UGLYAH, (S)-ureidoglycine aminohydrolase in Arabidopsis thaliana

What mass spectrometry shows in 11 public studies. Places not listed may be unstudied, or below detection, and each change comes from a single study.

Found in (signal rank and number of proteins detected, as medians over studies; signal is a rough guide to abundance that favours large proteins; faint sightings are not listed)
- cell suspension culture — rank 2600 of 4800 (1 study)
- seed — rank 4000 of 7800 (1 study)
- seedling — rank 3600 of 6100 (5 studies, 2300 to 3900)
- whole plant — rank 5200 of 8500 (2 studies, 4400 to 6000)

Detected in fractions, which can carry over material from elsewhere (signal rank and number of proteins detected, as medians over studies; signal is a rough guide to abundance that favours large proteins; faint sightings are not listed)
- cell suspension culture, soluble fraction — rank 1300 of 6000 (1 study)

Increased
- whole seedlings of Arabidopsis thaliana Col-0 grown 3 days in the dark; 12 h white light vs 0 h (etiolated): 20x (n=3)
- whole seedlings of Arabidopsis thaliana Col-0 grown 3 days in the dark; 24 h white light vs 0 h (etiolated): 31x (n=3)
- whole seedlings of Arabidopsis thaliana Col-0 grown 3 days in the dark; 48 h white light vs 0 h (etiolated): 46x (n=3)
- whole seedlings of Arabidopsis thaliana Col-0 grown 3 days in the dark; 72 h white light vs 0 h (etiolated): 130x (n=3)
- whole seedlings of Arabidopsis thaliana Col-0 grown 3 days in the dark; 96 h white light vs 0 h (etiolated): 88x (n=3)
- Arabidopsis thaliana cell suspension cultures; light-grown vs dark-grown: 1.8x (n=4)
- Arabidopsis thaliana Col-0 plants; nitrogen starvation vs control with nitrogen: 1.5x (n=4)
- Arabidopsis thaliana plants; nitrogen starvation vs control with nitrogen, in atg5 knockout: 1.6x (n=4)
- Arabidopsis thaliana plants; nitrogen starvation vs control with nitrogen, in atg7 knockout: 1.9x (n=4)